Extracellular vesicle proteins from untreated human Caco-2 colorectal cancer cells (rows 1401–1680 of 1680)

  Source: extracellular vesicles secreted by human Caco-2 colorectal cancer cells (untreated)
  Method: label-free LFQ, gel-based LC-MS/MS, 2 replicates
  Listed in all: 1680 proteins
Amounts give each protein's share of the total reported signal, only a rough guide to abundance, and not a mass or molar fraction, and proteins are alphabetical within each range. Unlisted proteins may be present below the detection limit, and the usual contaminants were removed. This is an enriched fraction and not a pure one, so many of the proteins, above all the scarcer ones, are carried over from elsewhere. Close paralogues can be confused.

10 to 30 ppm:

| gene | name | annotated in |
| --- | --- | --- |
| ABCA1 | Phospholipid-transporting ATPase ABCA1 | cell membrane and endosome |
| ABCG2 | Broad substrate specificity ATP-binding cassette transporter ABCG2 | cell membrane and apical cell membrane |
| ACBD3 | Golgi resident protein GCP60 | Golgi and mitochondrion |
| ACOT1/ACOT2 | Acyl-coenzyme A thioesterase 1 | cytoplasm and cytosol |
| ACTL6A/ACTL6B | Actin-like protein 6A | nucleus |
| ADK | Adenosine kinase | nucleus and cytoplasm |
| AIDA | Axin interactor, dorsalization-associated protein |  |
| AP3M1 | AP-3 complex subunit mu-1 | Golgi and cytoplasmic vesicle membrane |
| ARFGEF1 | Brefeldin A-inhibited guanine nucleotide-exchange protein 1 | cytoplasm and perinuclear region |
| ARHGAP17 | Rho GTPase-activating protein 17 | membrane and cytoplasm |
| ARHGAP35 | Rho GTPase-activating protein 35 | cytoplasm and cytoskeleton |
| ARHGEF16 | Rho guanine nucleotide exchange factor 16 | cytoplasm |
| ASCC3 | Activating signal cointegrator 1 complex subunit 3 | nucleus and cytoplasm |
| ATP11C | Phospholipid-transporting ATPase IG | cell membrane and endoplasmic reticulum |
| ATP2B3/ATP2B2 | Plasma membrane calcium-transporting ATPase 3 | cell membrane and presynaptic cell membrane |
| ATP6AP2 | Renin receptor | endoplasmic reticulum and lysosome |
| ATP6V0A2 | V-type proton ATPase 116 kDa subunit a 2 | cell membrane and endosome membrane |
| B4GALT5/B4GALT6 | Beta-1,4-galactosyltransferase 5 | Golgi |
| B4GAT1 | Beta-1,4-glucuronyltransferase 1 | Golgi |
| BAG5 | BAG family molecular chaperone regulator 5 |  |
| C2CD5 | C2 domain-containing protein 5 | cytoplasmic vesicle membrane and cytoplasm |
| CARM1 | Histone-arginine methyltransferase CARM1 | nucleus and cytoplasm |
| CBL | E3 ubiquitin-protein ligase CBL | cytoplasm and cell membrane |
| CCDC6 | Coiled-coil domain-containing protein 6 | cytoplasm and cytoskeleton |
| CCNYL1 | Cyclin-Y-like protein 1 | cell membrane |
| CD58 | Lymphocyte function-associated antigen 3 | cell membrane |
| CFTR | Cystic fibrosis transmembrane conductance regulator | apical cell membrane and early endosome membrane |
| CKAP5 | Cytoskeleton-associated protein 5 | cytoplasm and cytoskeleton |
| CLCN6 | H(+)/Cl(-) exchange transporter 6 | late endosome membrane |
| CLIC5/CLIC6 | Chloride intracellular channel protein 5 | cytoplasm and cytoskeleton |
| CNNM4 | Metal transporter CNNM4 | cell membrane |
| CNOT11 | CCR4-NOT transcription complex subunit 11 | cytoplasm and nucleus |
| CNTFR | Ciliary neurotrophic factor receptor subunit alpha | cell membrane |
| COASY | Bifunctional coenzyme A synthase | cytoplasm and mitochondrion |
| COG4 | Conserved oligomeric Golgi complex subunit 4 | cytoplasm and cytosol |
| CORO7 | Coronin-7 | Golgi and cytoplasmic vesicle |
| CPNE2/CPNE5/CPNE4/… | Copine-2 | cytoplasm and nucleus |
| CPSF1 | Cleavage and polyadenylation specificity factor subunit 1 | nucleus and nucleoplasm |
| CRKL | Crk-like protein |  |
| CTPS1 | CTP synthase 1 | cytoplasm and cytosol |
| CUL4B | Cullin-4B | cytoplasm and nucleus |
| DAB2 | Disabled homolog 2 | cytoplasm and cytoplasmic vesicle |
| DDX46 | Probable ATP-dependent RNA helicase DDX46 | nucleus and cajal body |
| DNAJC13 | DnaJ homolog subfamily C member 13 | early endosome and early endosome membrane |
| EIF4G1 | Eukaryotic translation initiation factor 4 gamma 1 | cytoplasm and nucleus |
| ELOC | Elongin-C | nucleus |
| ESYT1 | Extended synaptotagmin-1 | endoplasmic reticulum and cell membrane |
| EXOC1 | Exocyst complex component 1 | midbody and midbody ring |
| EXOC5 | Exocyst complex component 5 | cytoplasm and midbody |
| FAM98A | Protein FAM98A |  |
| FCGRT | IgG receptor FcRn large subunit p51 | cell membrane and endosome membrane |
| FDFT1 | Squalene synthase | endoplasmic reticulum |
| FGD4 | FYVE, RhoGEF and PH domain-containing protein 4 | cytoplasm and cytoskeleton |
| FNBP1L | Formin-binding protein 1-like | cytoplasm and cytoskeleton |
| FZD5 | Frizzled-5 | cell membrane and Golgi |
| GBA1 | Lysosomal acid glucosylceramidase | lysosome |
| GIPC2 | PDZ domain-containing protein GIPC2 | cytoplasm |
| GPS1 | COP9 signalosome complex subunit 1 | cytoplasm and nucleus |
| GRB7 | Growth factor receptor-bound protein 7 | cytoplasm and cell junction |
| GSK3A | Glycogen synthase kinase-3 alpha |  |
| GSK3B | Glycogen synthase kinase-3 beta | cytoplasm and nucleus |
| HGD | Homogentisate 1,2-dioxygenase |  |
| HPRT1 | Hypoxanthine-guanine phosphoribosyltransferase | cytoplasm |
| HTATIP2 | Protein HTATIP2 | cytoplasm |
| IDI1/IDI2 | Isopentenyl-diphosphate Delta-isomerase 1 | peroxisome |
| IL2RG | Cytokine receptor common subunit gamma | cell membrane and cell surface |
| IL4R | Interleukin-4 receptor subunit alpha | cell membrane and secreted |
| ILK | Scaffold protein ILK | cell junction and focal adhesion |
| ITGB3 | Integrin beta-3 | cell membrane and cell projection |
| JAG1 | Protein jagged-1 | membrane and cell membrane |
| KIF13B/KIF13A | Kinesin-like protein KIF13B | cytoplasm and cytoskeleton |
| KLC1 | Kinesin light chain 1 | cell projection and growth cone |
| KPNA6/KPNA5 | Importin subunit alpha-7 |  |
| LCT | Lactase/phlorizin hydrolase | apical cell membrane |
| LHFPL2 | LHFPL tetraspan subfamily member 2 protein | membrane |
| LMNB1 | Lamin-B1 | nucleus |
| LPP | Lipoma-preferred partner | nucleus and cytoplasm |
| LRP5 | Low-density lipoprotein receptor-related protein 5 | membrane and endoplasmic reticulum |
| LRP6 | Low-density lipoprotein receptor-related protein 6 | cell membrane and endoplasmic reticulum |
| MAT2B | Methionine adenosyltransferase 2 subunit beta |  |
| MEMO1 | Protein MEMO1 |  |
| MFSD6 | Major facilitator superfamily domain-containing protein 6 | membrane |
| MID1 | E3 ubiquitin-protein ligase Midline-1 | cytoplasm and cytoskeleton |
| MRE11 | Double-strand break repair protein MRE11 | nucleus and chromosome |
| MTTP | Microsomal triglyceride transfer protein large subunit | endoplasmic reticulum and Golgi |
| MYADM | Myeloid-associated differentiation marker | membrane |
| NAA15/NAA16 | N-alpha-acetyltransferase 15, NatA auxiliary subunit | cytoplasm and nucleus |
| NAALADL1 | Aminopeptidase NAALADL1 | apical cell membrane |
| NACA | Nascent polypeptide-associated complex subunit alpha | cytoplasm and nucleus |
| NBR1 | Next to BRCA1 gene 1 protein | cytoplasm and cytoplasmic vesicle |
| NEDD4 | E3 ubiquitin-protein ligase NEDD4 | cytoplasm and nucleus |
| NOTCH2/NOTCH2NLA | Neurogenic locus notch homolog protein 2 | cell membrane and nucleus |
| NTN4 | Netrin-4 | secreted and extracellular space |
| OSBP | Oxysterol-binding protein 1 | cytoplasm and cytosol |
| PAG1 | Phosphoprotein associated with glycosphingolipid-enriched microdomains 1 | cell membrane |
| PAK1 | Serine/threonine-protein kinase PAK 1 | cytoplasm and cell junction |
| PDLIM1 | PDZ and LIM domain protein 1 | cytoplasm and cytoskeleton |
| PDXK | Pyridoxal kinase | cytoplasm and cytosol |
| PGRMC1 | Membrane-associated progesterone receptor component 1 | microsome membrane and smooth endoplasmic reticulum membrane |
| PIK3R1/PIK3R3 | Phosphatidylinositol 3-kinase regulatory subunit alpha |  |
| PKN1 | Serine/threonine-protein kinase N1 | cytoplasm and nucleus |
| PKP4/CTNND2 | Plakophilin-4 | cell junction and desmosome |
| PLCB1 | 1-phosphatidylinositol 4,5-bisphosphate phosphodiesterase beta-1 | nucleus and cytoplasm |
| PLEKHA5 | Pleckstrin homology domain-containing family A member 5 | cytoplasm |
| PLOD2 | Procollagen-lysine,2-oxoglutarate 5-dioxygenase 2 | rough endoplasmic reticulum membrane |
| POLR2B | DNA-directed RNA polymerase II subunit RPB2 | nucleus |
| PON2 | Paraoxonase 2, isoform CRA_a |  |
| PPFIA1/PPFIA2 | Liprin-alpha-1 | cytoplasm and cell cortex |
| PPP1R13L | RelA-associated inhibitor | cytoplasm and nucleus |
| PREP | Prolyl endopeptidase | cytoplasm |
| PRKCI | Protein kinase C iota type | cytoplasm and membrane |
| PRPSAP2 | Phosphoribosyl pyrophosphate synthase-associated protein 2 |  |
| PSEN1 | Presenilin-1 | endoplasmic reticulum and Golgi |
| PSMD8 | 26S proteasome non-ATPase regulatory subunit 8 |  |
| PSME3 | Proteasome activator complex subunit 3 | nucleus and cytoplasm |
| PSPH | Phosphoserine phosphatase | cytoplasm and cytosol |
| RDH11 | Retinol dehydrogenase 11 | endoplasmic reticulum |
| RPA1 | Replication protein A 70 kDa DNA-binding subunit | nucleus and pml body |
| RPL6 | Large ribosomal subunit protein eL6 | cytoplasm and cytosol |
| RRAGC/RRAGD | Ras-related GTP-binding protein C | cytoplasm and nucleus |
| RRM2 | Ribonucleoside-diphosphate reductase subunit M2 | cytoplasm and nucleus |
| SACM1L | Phosphatidylinositol-3-phosphatase SAC1 | endoplasmic reticulum and Golgi |
| SAR1A | Small COPII coat GTPase SAR1A | endoplasmic reticulum and Golgi |
| SEC16A | Protein transport protein Sec16A | endoplasmic reticulum and Golgi |
| SEC24A | Protein transport protein Sec24A | cytoplasmic vesicle and copii-coated vesicle membrane |
| SF3A1 | Splicing factor 3A subunit 1 | nucleus |
| SHTN1 | Shootin-1 | perikaryon and cell projection |
| SIGIRR | Single Ig IL-1-related receptor | membrane |
| SLC1A3 | Excitatory amino acid transporter 1 | cell membrane |
| SLC39A5 | Zinc transporter ZIP5 | basolateral cell membrane |
| SLC6A4 | Sodium-dependent serotonin transporter | cell membrane and endomembrane system |
| SLC7A7 | Y+L amino acid transporter 1 | basolateral cell membrane |
| SMAD5/SMAD1 | Mothers against decapentaplegic homolog 5 | cytoplasm and nucleus |
| SMARCA5 | SWI/SNF-related matrix-associated actin-dependent regulator of chromatin subfamily A member 5 | nucleus and chromosome |
| SMARCC2 | SWI/SNF complex subunit SMARCC2 | nucleus |
| SMCHD1 | Structural maintenance of chromosomes flexible hinge domain-containing protein 1 | chromosome |
| SMPD3 | Sphingomyelin phosphodiesterase 3 | Golgi and cell membrane |
| SNRPB/SNRPN | Small nuclear ribonucleoprotein-associated proteins B and B' | cytoplasm and cytosol |
| SORT1 | Sortilin | Golgi and endosome membrane |
| STAM2 | Signal transducing adapter molecule 2 | cytoplasm and early endosome membrane |
| STAT3 | Signal transducer and activator of transcription 3 | cytoplasm and nucleus |
| STEAP3 | Metalloreductase STEAP3 | endosome membrane |
| STK10 | Serine/threonine-protein kinase 10 | cell membrane |
| STX6 | Syntaxin-6 | Golgi and recycling endosome membrane |
| SYT7 | Synaptotagmin-7 | cell membrane and presynaptic cell membrane |
| TBC1D10B | TBC1 domain family member 10B | cytoplasm and cell membrane |
| TFF2 | Trefoil factor 2 | secreted |
| THOP1 | Thimet oligopeptidase | cytoplasm |
| TLR2 | Toll-like receptor 2 | membrane and cytoplasmic vesicle |
| TMEM192 | Transmembrane protein 192 | lysosome and late endosome |
| TMEM9 | Proton-transporting V-type ATPase complex assembly regulator TMEM9 | lysosome and late endosome membrane |
| TMT1A | Thiol S-methyltransferase TMT1A | lipid droplet and endoplasmic reticulum |
| TNFRSF10A | Tumor necrosis factor receptor superfamily member 10A | cell membrane and membrane raft |
| TNIP2 | TNFAIP3-interacting protein 2 | cytoplasm and nucleus |
| TOMM34 | Mitochondrial import receptor subunit TOM34 | cytoplasm and mitochondrion |
| TUBB3 | Tubulin beta-3 chain | cytoplasm and cytoskeleton |
| TUBGCP2 | Gamma-tubulin complex component 2 | cytoplasm and cytoskeleton |
| UBE2K | Ubiquitin-conjugating enzyme E2 K | cytoplasm |
| UGGT1 | UDP-glucose:glycoprotein glucosyltransferase 1 | endoplasmic reticulum |
| UNC5B | Netrin receptor UNC5B | cell membrane and membrane raft |
| USH1C | Harmonin | cytoplasm and cytosol |
| USP14 | Ubiquitin carboxyl-terminal hydrolase 14 | cytoplasm and cell membrane |
| WWP2 | NEDD4-like E3 ubiquitin-protein ligase WWP2 | nucleus |
| YARS1 | Tyrosine--tRNA ligase, cytoplasmic | cytoplasm and nucleus |
| ZW10 | Centromere/kinetochore protein zw10 homolog | cytoplasm and endoplasmic reticulum |

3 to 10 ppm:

| gene | description | annotated in |
| --- | --- | --- |
| AACS | Acetoacetyl-CoA synthetase | cytoplasm and cytosol |
| ABCC1 | Multidrug resistance-associated protein 1 | cell membrane and basolateral cell membrane |
| ADAR | Double-stranded RNA-specific adenosine deaminase | cytoplasm and nucleus |
| AKAP5 | A-kinase anchor protein 5 | postsynaptic recycling endosome membrane and cell projection |
| ANKFY1 | Rabankyrin-5 | cytoplasm and endosome membrane |
| ANKS4B | Ankyrin repeat and SAM domain-containing protein 4B | cell projection and microvillus |
| APC | Adenomatous polyposis coli protein | cell junction and adherens junction |
| APPL1 | DCC-interacting protein 13-alpha | early endosome membrane and nucleus |
| ARHGEF2 | Rho guanine nucleotide exchange factor 2 | cytoplasm and cytoskeleton |
| C6orf132 | Uncharacterized protein C6orf132 |  |
| CARS1 | Cysteine--tRNA ligase, cytoplasmic | cytoplasm |
| CDC16 | Cell division cycle protein 16 homolog | cytoplasm and cytoskeleton |
| CDC27 | Cell division cycle protein 27 homolog | nucleus and cytoplasm |
| CLPTM1 | Putative lipid scramblase CLPTM1 | membrane |
| CMTR1 | Cap-specific mRNA (nucleoside-2'-O-)-methyltransferase 1 | nucleus |
| CNKSR3/CNKSR2 | Connector enhancer of kinase suppressor of ras 3 | cytoplasm and apical cell membrane |
| COBL | Protein cordon-bleu | cell membrane and cytoplasm |
| COG6 | Conserved oligomeric Golgi complex subunit 6 | Golgi |
| COPS5 | COP9 signalosome complex subunit 5 | cytoplasm and cytosol |
| CUL2 | Cullin-2 | nucleus |
| DAGLB | Diacylglycerol lipase-beta | cell membrane |
| DENND10/DENND10P1 | DENN domain-containing protein 10 | late endosome |
| DMD | Dystrophin | cell membrane and sarcolemma |
| DNMBP | Dynamin-binding protein | cytoplasm and Golgi |
| DOCK1 | Dedicator of cytokinesis protein 1 | cytoplasm and membrane |
| DOP1B | Protein DOP1B | early endosome membrane and Golgi |
| DST | Dystonin | cytoplasm and cytoskeleton |
| ECH1 | Delta(3,5)-Delta(2,4)-dienoyl-CoA isomerase, mitochondrial | mitochondrion and peroxisome |
| EPHB4/EPHA8 | Ephrin type-B receptor 4 | cell membrane |
| EXOC3 | Exocyst complex component 3 | cytoplasm and perinuclear region |
| EXOC6B | Exocyst complex component 6B |  |
| FAM91A1/LINC00869 | Protein FAM91A1 | Golgi and cytoplasmic vesicle |
| FERMT1 | Fermitin family homolog 1 | cytoplasm and cytoskeleton |
| FKBP15 | FK506-binding protein 15 | cytoplasm and cell projection |
| FLII | Protein flightless-1 homolog | nucleus and cytoplasm |
| FYCO1 | FYVE and coiled-coil domain-containing protein 1 | cytoplasmic vesicle and autophagosome |
| GAK | Cyclin-G-associated kinase | cytoplasm and perinuclear region |
| GBF1 | Golgi-specific brefeldin A-resistance guanine nucleotide exchange factor 1 | Golgi and endoplasmic reticulum |
| GGT7 | Glutathione hydrolase 7 | membrane |
| GNL1 | Guanine nucleotide-binding protein-like 1 |  |
| HDAC6 | Protein deacetylase HDAC6 | cytoplasm and cytoskeleton |
| HIP1R | Huntingtin-interacting protein 1-related protein | cytoplasm and perinuclear region |
| HKDC1 | Hexokinase HKDC1 | cytoplasm and mitochondrion |
| HM13 | Signal peptide peptidase | endoplasmic reticulum and membrane |
| IGF2BP2 | Insulin-like growth factor 2 mRNA-binding protein 2 | nucleus and cytoplasm |
| ILVBL | 2-hydroxyacyl-CoA lyase 2 | endoplasmic reticulum |
| LACTB2 | Endoribonuclease LACTB2 | mitochondrion |
| LRRFIP1 | Leucine-rich repeat flightless-interacting protein 1 | nucleus and cytoplasm |
| MAP4K3 | Mitogen-activated protein kinase kinase kinase kinase 3 |  |
| MON2 | Protein MON2 homolog | early endosome membrane |
| NFATC2 | Nuclear factor of activated T-cells, cytoplasmic 2 | cytoplasm and nucleus |
| NHSL1 | NHS-like protein 1 |  |
| NOS2 | Nitric oxide synthase, inducible | cytoplasm and cytosol |
| NRDC | Nardilysin | mitochondrion and cell projection |
| NUP43 | Nucleoporin Nup43 | chromosome and centromere |
| OPTN | Optineurin | cytoplasm and perinuclear region |
| OSBPL3 | Oxysterol-binding protein-related protein 3 | endoplasmic reticulum and cytoplasm |
| PALM3 | Paralemmin-3 | cytoplasm and cell membrane |
| PCDHAC2 | Protocadherin alpha-C2 | cell membrane |
| PGAP6 | Post-GPI attachment to proteins factor 6 | cell membrane and lysosome |
| PHACTR4 | Phosphatase and actin regulator 4 | cytoplasm and cell projection |
| PIK3R4 | Phosphoinositide 3-kinase regulatory subunit 4 | late endosome and cytoplasmic vesicle |
| PMVK | Phosphomevalonate kinase | cytoplasm and cytosol |
| PPP2R5D | Serine/threonine-protein phosphatase 2A 56 kDa regulatory subunit delta isoform | cytoplasm and nucleus |
| PRPF40A | Pre-mRNA-processing factor 40 homolog A | nucleus |
| PTER | N-acetyltaurine hydrolase | cytoplasm and cytosol |
| PTK2 | Focal adhesion kinase 1 | cell junction and focal adhesion |
| RABGAP1/RABGAP1L | Rab GTPase-activating protein 1 | cytoplasm and cytosol |
| RASA4/RASA4B | Ras GTPase-activating protein 4 | cytoplasm and cytosol |
| RASAL2 | Ras GTPase-activating protein nGAP |  |
| RBM47 | RNA-binding protein 47 | nucleus and cytoplasm |
| RCC1 | Regulator of chromosome condensation | nucleus and chromosome |
| RCN1 | Reticulocalbin-1 | endoplasmic reticulum |
| RRAGA/RRAGB | Ras-related GTP-binding protein A | cytoplasm and nucleus |
| SCFD1 | Sec1 family domain-containing protein 1 | cytoplasm and endoplasmic reticulum |
| SEC24B | Protein transport protein Sec24B | cytoplasmic vesicle and copii-coated vesicle membrane |
| SH3BP4 | SH3 domain-binding protein 4 | membrane and clathrin-coated pit |
| SHC1 | SHC-transforming protein 1 | cytoplasm and cell junction |
| SLC12A4 | Solute carrier family 12 member 4 | cell membrane |
| SLC12A6/SLC12A5 | Solute carrier family 12 member 6 | cell membrane and basolateral cell membrane |
| SLC12A9 | Solute carrier family 12 member 9 | cell membrane and lysosome |
| SLC1A1 | Excitatory amino acid transporter 3 | cell membrane and apical cell membrane |
| SLC2A2 | Solute carrier family 2, facilitated glucose transporter member 2 | cell membrane |
| SNTB2 | Beta-2-syntrophin | membrane and cytoplasmic vesicle |
| SNX11 | Sorting nexin-11 | cell membrane and endosome |
| SPAG1 | Sperm-associated antigen 1 | cytoplasm and dynein axonemal particle |
| SPAG5 | Sperm-associated antigen 5 | cytoplasm and cytoskeleton |
| SPPL2A | Signal peptide peptidase-like 2A | late endosome membrane and lysosome |
| STK11IP | Serine/threonine-protein kinase 11-interacting protein | cytoplasm |
| STXBP1 | Syntaxin-binding protein 1 | cytoplasm and cytosol |
| TBC1D10A | TBC1 domain family member 10A | cell projection and microvillus |
| TEP1 | Telomerase protein component 1 | nucleus and chromosome |
| TIPRL | TIP41-like protein | cytoplasm |
| TMEM63B | Mechanosensitive cation channel TMEM63B | cell membrane and endoplasmic reticulum |
| TNKS1BP1 | 182 kDa tankyrase-1-binding protein | nucleus and cytoplasm |
| TNS3/TNS1 | Tensin-3 | cell junction and focal adhesion |
| TRIM27 | Zinc finger protein RFP | nucleus and cytoplasm |
| UAP1 | UDP-N-acetylhexosamine pyrophosphorylase | cytoplasm and cytosol |
| VAV2 | Guanine nucleotide exchange factor VAV2 |  |
| VILL | Villin-like protein |  |
| VPS16 | Vacuolar protein sorting-associated protein 16 homolog | late endosome membrane and lysosome |
| VPS18 | Vacuolar protein sorting-associated protein 18 homolog | late endosome membrane and lysosome |
| WDR37 | WD repeat-containing protein 37 | cytoplasm and nucleus |
| XPOT | Exportin-T | nucleus and cytoplasm |
| YAP1 | Transcriptional coactivator YAP1 | cytoplasm and nucleus |

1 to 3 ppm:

| gene | protein name | annotated in |
| --- | --- | --- |
| ACSS2 | Acetyl-coenzyme A synthetase, cytoplasmic | cytoplasm and cytosol |
| ARL6IP5 | PRA1 family protein 3 | endoplasmic reticulum and cell membrane |
| ATP2C2 | Calcium-transporting ATPase type 2C member 2 | Golgi and cell membrane |
| BECN1 | Beclin-1 | cytoplasm and Golgi |
| CCDC93 | Coiled-coil domain-containing protein 93 | early endosome |
| CFAP97 | Cilia- and flagella-associated protein 97 |  |
| CTNNBL1 | Beta-catenin-like protein 1 | nucleus and cytoplasm |
| PLIN2 | Perilipin-2 | membrane and lipid droplet |
| TPRN | Taperin | cell projection and stereocilium |
| TRIM32 | E3 ubiquitin-protein ligase TRIM32 | cytoplasm and mitochondrion |